CPE (Carboxypeptidase E) in Bos taurus

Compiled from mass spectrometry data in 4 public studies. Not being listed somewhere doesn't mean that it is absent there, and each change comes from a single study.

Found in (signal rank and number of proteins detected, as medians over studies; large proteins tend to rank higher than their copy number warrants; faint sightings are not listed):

anterior pituitary [no. 61 of 3800 (1 study)]
arcuate nucleus [no. 240 of 4300 (1 study)]
vitreous humor [no. 230 of 1200 (1 study)]

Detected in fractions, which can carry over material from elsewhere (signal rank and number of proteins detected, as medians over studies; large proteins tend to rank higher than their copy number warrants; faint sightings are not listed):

vitreous humor, extracellular vesicles [no. 54 of 970 (1 study)]
bone, guanidine HCl extract [no. 120 of 620 (1 study)]
bone, hydroxylamine extract [no. 100 of 410 (1 study)]